# DIR6 Dirigent protein 6 in Arabidopsis thaliana

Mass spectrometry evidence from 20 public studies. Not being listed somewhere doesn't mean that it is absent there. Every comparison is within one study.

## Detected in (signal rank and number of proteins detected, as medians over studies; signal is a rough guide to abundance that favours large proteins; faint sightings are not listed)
  root — #780 of 4800 (7 studies, 410 to 1700)
  seedling — #2000 of 5200 (8 studies, middle half 1200 to 2700)
  shoot — #2500 of 6000 (3 studies, 1500 to 2700)
  whole plant — #2300 of 4900 (3 studies, 2000 to 2900)

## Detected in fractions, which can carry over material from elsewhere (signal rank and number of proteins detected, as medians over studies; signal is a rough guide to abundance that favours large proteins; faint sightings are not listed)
  rosette, apoplast — #130 of 820 (1 study)
  leaf apoplast, apoplastic fluid — #390 of 1800 (1 study)
  leaf apoplast, apoplastic fluid (Arabidopsis thaliana with Albugo laibachii) — #490 of 2000 (1 study)

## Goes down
  roots of 15-day-old Arabidopsis thaliana seedlings | ctu2 mutant vs wild type | 1.7-fold (n=6)
  roots of 11-day-old Arabidopsis thaliana seedlings | 10 mM KNO3 vs 1 mM KNO3, in anac mutant | 1.6-fold (n=3)
  shoots of 15-day-old Arabidopsis thaliana seedlings | ctu2 mutant vs wild type | 1.5-fold (n=6)
  Arabidopsis thaliana plants | nitrogen starvation vs control with nitrogen, in atg8 nine-gene mutant | 1.5-fold (n=4)

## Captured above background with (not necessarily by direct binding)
  anti-GFP pull-downs from nucleus-enriched extracts of 10-day-old Arabidopsis thaliana seedlings | ACINUS-VENUS-TurboID pull-down vs YFP-TurboID control pull-down | quantified only in ACINUS bait (n=3)